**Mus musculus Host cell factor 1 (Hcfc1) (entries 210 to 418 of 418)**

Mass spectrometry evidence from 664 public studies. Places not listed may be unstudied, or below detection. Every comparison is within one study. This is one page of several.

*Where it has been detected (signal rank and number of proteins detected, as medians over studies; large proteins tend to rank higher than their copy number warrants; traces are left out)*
- cortical GFP-negative cells	no. 1400 of 3900 (2 studies, 1200 to 1700)
- colon enterocytes	no. 880 of 1500 (1 study)
- pelvis	no. 1800 of 6100 (1 study)
- epididymal white adipose tissue	no. 1700 of 5500 (4 studies, 1500 to 3600)
- pancreas	no. 2000 of 7000 (3 studies, 1200 to 3100)
- large intestine	no. 2000 of 7300 (1 study)
- cardiac outflow tract	no. 1900 of 6200 (1 study)
- 8-cell embryo	no. 1500 of 3900 (2 studies, 1400 to 1500)
- hematopoietic progenitor cells	no. 1900 of 6600 (1 study)
- stomach	no. 2100 of 7700 (3 studies, 1800 to 2300)
- prefrontal cortex	no. 1800 of 5600 (4 studies, 1400 to 2000)
- small intestine epithelium	no. 1600 of 4200 (2 studies, 1500 to 1700)
- mini-oocytes	no. 1900 of 6000 (1 study)
- abscess interface (Mus musculus with Staphylococcus aureus)	no. 1100 of 2200 (1 study)
- colon	no. 1500 of 3900 (9 studies, middle half 1400 to 1700)
- alveolar macrophages	no. 1500 of 4000 (1 study)
- sublingual gland	no. 1500 of 3900 (1 study)
- brain	no. 1800 of 5500 (36 studies, middle half 1400 to 2500)
- cerebral microvessels	no. 1200 of 2300 (1 study)
- calvaria	no. 1700 of 4600 (1 study)
- C2C12 myotubes	no. 1800 of 5400 (2 studies, 1600 to 2000)
- heart left ventricle	no. 1800 of 5000 (3 studies, 1300 to 2100)
- right atrium	no. 1900 of 5500 (2 studies, 1800 to 2000)
- cochlea	no. 980 of 1500 (1 study)
- renal proximal tubule cells	no. 1200 of 2000 (1 study)
- lens	no. 1400 of 3100 (2 studies, 1300 to 1600)
- kidney	no. 2000 of 5800 (20 studies, middle half 1500 to 2200)
- kidney cortex	no. 1100 of 1800 (1 study)
- left atrium	no. 1900 of 5300 (2 studies, 1800 to 2000)
- hippocampus	no. 1900 of 4900 (27 studies, middle half 1400 to 2200)
- subcutaneous white adipose tissue	no. 2100 of 6100 (3 studies, 1600 to 2700)
- cerebral cortex	no. 2000 of 5600 (12 studies, middle half 1200 to 3000)
- gonadal adipose tissue	no. 2100 of 6400 (1 study)
- splenic red pulp macrophages	no. 2200 of 6400 (1 study)
- Paneth cells	no. 1800 of 4600 (1 study)
- embryo	no. 2000 of 5400 (2 studies, 520 to 3500)
- adipose tissue	no. 2200 of 6500 (1 study)
- paw skin	no. 2300 of 6900 (2 studies, 2100 to 2400)
- submandibular gland	no. 1700 of 3900 (1 study)
- back skin dermis	no. 1200 of 1900 (1 study)
- Paneth cells (Mus musculus with Salmonella enterica)	no. 1900 of 4600 (1 study)
- bone marrow-derived dendritic cells	no. 1600 of 3200 (1 study)
- aortic root	no. 1400 of 2400 (1 study)
- kidney tubules	no. 2200 of 6100 (2 studies, 2000 to 2400)
- muscle-tendon junction	no. 1700 of 3400 (1 study)
- ear dermis	no. 1300 of 2000 (1 study)
- round spermatids	no. 2200 of 6100 (2 studies, 1800 to 2700)
- striatum	no. 2200 of 5700 (7 studies, 1200 to 3200)
- sciatic nerve	no. 2200 of 5500 (6 studies, 1500 to 2900)
- Hoxb8-derived macrophages	no. 2100 of 5100 (2 studies, 1600 to 2600)
- hypothalamus	no. 2300 of 6200 (6 studies, 1700 to 3200)
- hippocampal neurons	no. 2600 of 7300 (2 studies, 2300 to 2800)
- dorsal root ganglion	no. 2700 of 7900 (3 studies, 2100 to 2900)
- dentate gyrus	no. 1800 of 3800 (2 studies, 1800 to 1900)
- skeletal muscle	no. 1900 of 4200 (6 studies, 1300 to 3100)
- Hepa 1-6 cells	no. 2400 of 6100 (2 studies, 1800 to 2900)
- quadriceps muscle	no. 2100 of 4700 (2 studies, 1400 to 2800)
- muscle	no. 1800 of 3500 (2 studies, 1400 to 2200)
- brown adipose tissue	no. 2100 of 4700 (7 studies, 1200 to 3500)
- gastrocnemius muscle	no. 2100 of 4700 (2 studies)
- lymph node fibroblastic reticular cells	no. 1600 of 2800 (1 study)
- heart	no. 2200 of 4800 (18 studies, middle half 1700 to 2900)
- aorta	no. 2100 of 4400 (3 studies, 1700 to 2200)
- liver	no. 2300 of 5300 (65 studies, middle half 1800 to 2800)
- cardiomyocytes	no. 2400 of 5800 (2 studies, 2300 to 2500)
- pericytes	no. 2300 of 5000 (1 study)
- late 2-cell embryo	no. 2300 of 5200 (2 studies, 2100 to 2500)
- diaphragm	no. 2500 of 6100 (1 study)
- hippocampal CA pyramidal cell layer	no. 2000 of 3800 (1 study)
- calvarial osteoblasts	no. 2300 of 4800 (1 study)
- left ventricle	no. 2300 of 4800 (5 studies, 1400 to 2900)
- bone marrow-derived dendritic cells (Mus musculus with Murine coronavirus)	no. 1700 of 2600 (1 study)
- Hoxb8-derived neutrophils	no. 2100 of 3900 (1 study)
- gastric epithelial cells	no. 2200 of 4400 (1 study)
- right ventricle	no. 2400 of 4900 (3 studies, 2100 to 2900)
- granulosa cells	no. 2000 of 3200 (1 study)
- subcutaneous adipose tissue	no. 2800 of 6200 (2 studies, 2400 to 3100)
- gonadal white adipocytes	no. 3100 of 7600 (1 study)
- visceral adipose tissue	no. 2800 of 6300 (2 studies, 2500 to 3200)
- cortico-hippocampal neurons	no. 2200 of 3800 (1 study)
- peripheral nerve	no. 2000 of 2900 (1 study)
- liver-recruited macrophages	no. 2500 of 4600 (1 study)
- circle of Willis	no. 2300 of 4000 (1 study)
- late 1-cell embryo	no. 2700 of 5200 (2 studies, 2400 to 3000)
- soleus muscle	no. 2600 of 5000 (3 studies, 2500 to 3000)
- primary hepatocytes	no. 2600 of 4900 (2 studies, 2500 to 2700)
- sperm	no. 2700 of 4700 (2 studies, 2500 to 2800)
- MII oocytes	no. 3000 of 5200 (2 studies, 2700 to 3200)
- cultured hippocampal neurons	no. 3000 of 4400 (1 study)

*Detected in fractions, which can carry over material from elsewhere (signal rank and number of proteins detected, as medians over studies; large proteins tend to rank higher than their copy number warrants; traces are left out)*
- embryonic stem cells, nuclear extract	no. 120 of 3200 (2 studies, 64 to 170)
- early differentiated embryonic stem cells, chromatin	no. 170 of 4200 (1 study)
- embryonic fibroblasts, chromatin gradient fraction 4	no. 140 of 1900 (1 study)
- C2C12 cells, nucleus	no. 260 of 5800 (1 study)
- epiblast stem cells, chromatin	no. 230 of 4000 (1 study)
- embryonic fibroblasts, chromatin gradient fraction 3	no. 130 of 990 (1 study)
- embryonic fibroblasts, chromatin gradient fraction 2	no. 190 of 1900 (1 study)
- brain, nucleus	no. 250 of 3100 (1 study)
- MC38 cells, culture medium	no. 230 of 1800 (1 study)
- MH-S cells, extracellular vesicles	no. 370 of 4300 (1 study)
- forebrain excitatory neurons, nucleus	no. 260 of 2100 (1 study)
- embryonic stem cells, nucleus	no. 430 of 4200 (3 studies, 140 to 580)
- embryonic stem cells, chromatin	no. 400 of 3500 (5 studies, 170 to 560)
- liver, nucleus	no. 360 of 2800 (1 study)
- stem cells, chromatin	no. 480 of 4600 (1 study)
- brain, pericentric heterochromatin	no. 400 of 2800 (1 study)
- retina outer nuclear layer, outer nuclear layer	no. 440 of 3200 (1 study)
- pluripotent stem cells, chromatin	no. 600 of 5600 (1 study)
- embryonic stem cells, cytosol	no. 500 of 3300 (1 study)
- iKras PDAC cells, OOPS organic phase	no. 540 of 2600 (1 study)
- liver, pericentric heterochromatin	no. 480 of 2100 (1 study)
- pancreas, soluble fraction	no. 730 of 4000 (1 study)
- liver, extracellular matrix	no. 620 of 2800 (1 study)
- bone marrow, membranes	no. 1100 of 8500 (1 study)
- retina, membranes	no. 860 of 4200 (1 study)
- brain endothelial cells, extracellular vesicles	no. 950 of 4900 (1 study)
- bone marrow-derived macrophages, phagosomes	no. 620 of 2100 (1 study)
- bone marrow, cytoplasm	no. 1200 of 7300 (1 study)
- mesothelial cells, cytosol	no. 750 of 2600 (1 study)
- frontal cortex, synaptosomes	no. 830 of 3000 (1 study)
- bone marrow neutrophils, neutrophil extracellular traps	no. 1000 of 4600 (1 study)
- liver, post-nuclear supernatant	no. 950 of 3800 (1 study)
- heart left ventricle, soluble fraction	no. 1200 of 5500 (1 study)
- gonadal white adipocytes, culture medium	no. 1400 of 6900 (1 study)
- cancer-associated fibroblasts, culture medium	no. 1000 of 3400 (1 study)
- mesothelial cells, membranes	no. 1300 of 6000 (1 study)
- small intestinal epithelial cells, membranes	no. 1400 of 6400 (1 study)
- lung, nuclear extract	no. 1600 of 7400 (1 study)
- small intestinal epithelial cells, cytosol	no. 1400 of 4900 (1 study)
- liver, nuclear extract	no. 1800 of 6500 (1 study)
- hippocampus, cytosol	no. 2100 of 7800 (1 study)
- kidney, nuclear extract	no. 2100 of 7200 (1 study)
- cerebral cortex, synaptoneurosomes	no. 2300 of 8600 (1 study)

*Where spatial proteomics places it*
- nucleus	liver, RAW264.7 cells

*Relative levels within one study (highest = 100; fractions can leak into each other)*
- thymus 100, spleen 93, lung 3
- blastocyst 100, morula 47, 8-cell embryo 34, 4-cell embryo 21, down to MII oocytes 13
- microglia 100, cultured microglia 21, BV-2 cells 14
- spleen 100, bone marrow 93, small intestine 88, lung 57, down to skeletal muscle 31
- fractions of neural stem cells: nucleus 100, whole 33, cytosol 21
- cerebellum 100, olfactory bulb 68, hippocampus 47, septum 47, down to tectum 41
- fractions of 4T1 cells: large extracellular vesicles 100, small extracellular vesicles 87, 2800 g pellet 68, blebbisomes 39, down to motile vesicles 10

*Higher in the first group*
- 8-cell embryo vs 4-cell embryo, in mouse oocytes and preimplantation embryos: 1.6× (n=3)
- trametinib plus nintedanib (3 days) vs untreated, in secreted proteins in concentrated culture supernatant of mouse 9091 pancreatic cancer cells: quantified only in 9091 day 3 (n=3)
- trametinib plus nintedanib (7 days) vs untreated, in secreted proteins in concentrated culture supernatant of mouse 9091 pancreatic cancer cells: quantified only in 9091 day 7 (n=3)
- blastocyst vs full-grown oocyte, in blastocysts from C57BL/6J female x PWK/PhJ male mice, cultured in vitro from 8-cell embryos vs full-grown oocytes of C57BL/6J female mice: quantified only in Blastocyst (n=2)
- 4 weeks high-fat diet then 4 weeks chow vs 8 weeks regular chow, in epididymal visceral white adipose tissue of mice: 1.8× (n=5)
- sepsis-associated acute kidney injury vs sepsis without kidney injury, both 24 h after LPS, in kidney of adult male C57BL/6 mice: 1.9× (n=6)
- high-fat diet vs regular chow diet, 6 months, in liver of Ldlr-deficient mice: 2.2× (n=6)
- 4F mini-oocytes (day 21) vs in vivo fully grown oocytes, in oocyte-like cells (mini-oocytes) induced in culture from mouse embryonic stem cells vs fully grown oocytes collected from ovaries of mice: 5.1× (n=3)
- 8F mini-oocytes (day 21) vs in vivo fully grown oocytes, in oocyte-like cells (mini-oocytes) induced in culture from mouse embryonic stem cells vs fully grown oocytes collected from ovaries of mice: 3.8× (n=3)
- round spermatids vs late diplotene spermatocytes, in sorted male germ cells from mouse testis: 1.7× (n=3)

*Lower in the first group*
- LPS + IL-4 stimulation vs naive, in primary B cells from mouse lymph nodes, activated in culture: 1.7× (n=3)
- activated vs naive, in primary B cells from mouse lymph nodes: 1.8× (n=3)
- LPS and IL-4 (24 h) vs naive, in CD19+ B cells sorted from lymph nodes of adult C57BL/6 mice: 1.7× (n=3)
- anti-CD40 + IL-4 (40 h) vs naive, in B cells purified from lymph nodes of adult C57BL/6 mice: 1.7× (n=3)
- anti-IgM (40 h) vs naive, in B cells purified from lymph nodes of adult C57BL/6 mice: 1.9× (n=3)
- anti-IgM + anti-CD40 (40 h) vs naive, in B cells purified from lymph nodes of adult C57BL/6 mice: 2.1× (n=3)
- anti-IgM + anti-CD40 + IL-4 (40 h) vs naive, in B cells purified from lymph nodes of adult C57BL/6 mice: 2× (n=3)
- anti-IgM + IL-4 (40 h) vs naive, in B cells purified from lymph nodes of adult C57BL/6 mice: 1.9× (n=3)
- CD3/CD28 stimulation for 48 h vs not stimulated, Foxk1 knockout, in CD8+ T cells from wild-type mice: 2× (n=4)
- day 4 neutrophils vs day 0 progenitors, control cells, in neutrophils differentiated from mouse Hoxb8 cells for 4 days vs mouse Hoxb8 cell-derived progenitors, before differentiation: 1.5× (n=3)
- Coxiella burnetii infection vs uninfected, in extracellular vesicles from J774 mouse macrophage cultures: 1.6×
- 4 weeks vs 1 week of age, in kidney of C57BL/6J mice: 1.7× (n=10)
- 24 h activation with anti-CD3/CD28 vs resting, young mice, in naive CD4+ T cells purified from spleens of mice: 1.6× (n=3)
- postnatal day 5 vs day 2, in oocytes isolated from mouse ovaries: 2× (n=6)
- postnatal day 15 vs day 10, in oocytes isolated from mouse ovaries: 2.3× (n=6)
- 24 h 2D culture of primary hepatocytes vs whole liver, in primary hepatocytes isolated from liver of adult male C57BL/6NTac mice and 2D-cultured vs liver of adult male C57BL/6NTac mice: 1.5× (n=8)
- early pachytene vs zygotene spermatocytes, in sorted male germ cells from mouse testis: 1.5× (n=3)
- activated (CD11a-positive) vs control (CD11a-negative) CD4+ T cells, in wild-type mice, in flow-sorted splenic CD4+ T cells from Plasmodium chabaudi-infected mice at day 6 of infection: 1.5× (n=3)
- activated (CD11a-positive) vs control (CD11a-negative) CD4+ T cells, in P2rx7 knockout mice, in flow-sorted splenic CD4+ T cells from Plasmodium chabaudi-infected mice at day 6 of infection: 1.5× (n=3)
- cold (5 °C) vs thermoneutral (30 °C), 3 weeks, in subcutaneous white adipose tissue of male C57BL/6J mice: 1.5× (n=5)

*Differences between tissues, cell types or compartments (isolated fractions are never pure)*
- MoVes vs small EVs, in extracellular vesicles from mouse 4T1 breast cancer cells: 7× lower (n=3)
- MoVes vs large EVs, in extracellular vesicles from mouse 4T1 breast cancer cells: 10× lower (n=3)
- brain capillary fraction vs whole brain lysate, in Mus musculus: 1.5× higher (n=4)
- isolated brain endothelial cells vs full brain tissue, in Mus musculus: 2.2× higher (n=4)
- cerebellum vs frontal cortex, in Mus musculus: 2.1× higher (n=8)
- dentate gyrus granule cells vs CA pyramidal cells, in Mus musculus: 2.9× higher (n=2)
- villi vs crypts, both pair-fed, in Mus musculus: 1.9× lower (n=7)
- lung vs liver, ZT7, in Mus musculus nuclear extract: 1.6× higher (n=3)
- lung vs liver, ZT10, in Mus musculus nuclear extract: 1.8× higher (n=3)
- nucleus vs whole cell input, in mouse neural stem cells: 3× higher (n=4)
- nucleus vs cytosol, in mouse neural stem cells: 4.5× higher (n=4)
- podocytes vs endothelial cells, in Mus musculus: 1.8× lower (n=5)
- outer nuclear layer vs photoreceptor segments, in control mice, in Mus musculus: 7.1× higher (n=6)
- TIS vs parental cell lysate, in Mus musculus T-cell blasts: 2.9× lower (n=3)
- exosomes vs parental cell lysate, in Mus musculus T-cell blasts: 7.2× lower (n=3)
- tendon vs central muscle, in soleus muscle of mice, dissected into parts: 2× higher (n=4)

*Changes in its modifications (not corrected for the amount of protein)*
- S1516 phosphorylation (Q61191): insulin (100 nM, 10 min) vs no insulin, in control cells, in mouse 3T3-L1 adipocytes differentiated in culture: 1.7× higher (n=6)
- S1516 phosphorylation (Q61191): insulin (100 nM, 10 min) vs no insulin, in MPQ-treated cells, in mouse 3T3-L1 adipocytes differentiated in culture: 1.7× higher (n=4)
- S1516 phosphorylation (Q61191): MEK inhibitor vs DMSO, in mouse Ba/F3 pro-B cells expressing JAK2 V617F: 2.4× lower (n=4)
- S1516 phosphorylation (Q61191): etoposide (0.5 µM, 4 h) vs untreated, in mouse embryonic stem cells grown in SILAC medium: 1.5× lower (n=2)
- S1516 phosphorylation (Q61191): day 3 vs day 1 after plating, wild-type Erk1, in mouse NIH3T3 cell clones stably expressing human Erk1: 2× lower (n=3)
- S1848 phosphorylation (Q61191): EPO vs untreated, wild-type JAK2, in mouse Ba/F3 pro-B cells expressing JAK2: 1.9× lower (n=4)
- S2029 phosphorylation (Q61191): day 3 vs day 1 after plating, wild-type Erk1, in mouse NIH3T3 cell clones stably expressing human Erk1: 2.6× lower (n=3)
- S2030 phosphorylation (Q61191): day 3 vs day 1 after plating, wild-type Erk1, in mouse NIH3T3 cell clones stably expressing human Erk1: 2.6× lower (n=3)
- S411 phosphorylation (Q61191): etoposide (0.5 µM, 4 h) vs untreated, in mouse embryonic stem cells grown in SILAC medium: 2.1× higher (n=2)
- S598 phosphorylation (Q61191): BCNU and auranofin (2 h) vs untreated, both stimulated with insulin, in 3T3-L1 adipocytes differentiated in culture from fibroblasts: 2.6× higher (n=4)
- S598 phosphorylation (Q61191): etoposide (0.5 µM, 4 h) vs untreated, in mouse embryonic stem cells grown in SILAC medium: 2.3× lower (n=2)
- S598 phosphorylation (Q61191): pilocarpine-induced status epilepticus vs mock treatment, both 4 h after, diazepam given to both, in hippocampus of adult male C57BL/6N mice: 1.6× higher (n=4)
- S598 phosphorylation (Q61191): 32 °C vs 37 °C, both in 350 mOsm/l medium, in quiescent primary lung fibroblasts from mice, grown to confluence in culture: 1.5× lower (n=2)
- S598 phosphorylation (Q61191): day 3 vs day 1 after plating, wild-type Erk1, in mouse NIH3T3 cell clones stably expressing human Erk1: 2.9× lower (n=3)
- S6 phosphorylation (Q61191): JAK2 V617F vs wild-type JAK2, both untreated, in mouse Ba/F3 pro-B cells expressing JAK2: 2.3× lower (n=4)
- S6 phosphorylation (Q61191): quizartinib (24 h) vs untreated, in mouse Ba/F3 cells expressing FLT3-ITD with the insertion in the juxtamembrane domain: 1.7× higher (n=4)
- S6 phosphorylation (Q61191): 1-NM-PP1 vs DMSO pretreatment, both with 4OHT induction, in Erk1-knockout, Erk2-null mouse embryonic stem cells expressing analogue-sensitive Erk2 Q103A and inducible cRAF-ErT2: 1.8× lower (n=3)
- S666 phosphorylation (Q61191): BCNU and auranofin (2 h) vs untreated, both without insulin, in 3T3-L1 adipocytes differentiated in culture from fibroblasts: 3.3× higher (n=4)
- S666 phosphorylation (Q61191): BCNU and auranofin (2 h) vs untreated, both stimulated with insulin, in 3T3-L1 adipocytes differentiated in culture from fibroblasts: 2.1× higher (n=4)
- S666 phosphorylation (Q61191): insulin stimulation vs no insulin, both untreated, in 3T3-L1 adipocytes differentiated in culture from fibroblasts: 1.8× higher (n=4)
- S666 phosphorylation (Q61191): pilocarpine-induced status epilepticus vs mock treatment, both 4 h after, diazepam given to both, in hippocampus of adult male C57BL/6N mice: 1.7× higher (n=4)
- S666 phosphorylation (Q61191): pilocarpine-induced status epilepticus vs mock treatment, both 24 h after, diazepam given to both, in hippocampus of adult male C57BL/6N mice: 1.5× higher (n=4)
- S666 phosphorylation (Q61191): 32 °C vs 37 °C, both in 350 mOsm/l medium, in quiescent primary lung fibroblasts from mice, grown to confluence in culture: 1.6× lower (n=2)